## Vacuolar sorting protein (NCU09121), Neurospora crassa

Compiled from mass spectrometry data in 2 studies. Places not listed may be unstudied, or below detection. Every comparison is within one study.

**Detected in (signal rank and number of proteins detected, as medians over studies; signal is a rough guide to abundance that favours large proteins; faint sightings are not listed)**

- conidia [rank 1900 of 3600 (1 study)]
- mycelium [rank 2200 of 3600 (1 study)]
- cultured cells [rank 2400 of 3600 (1 study)]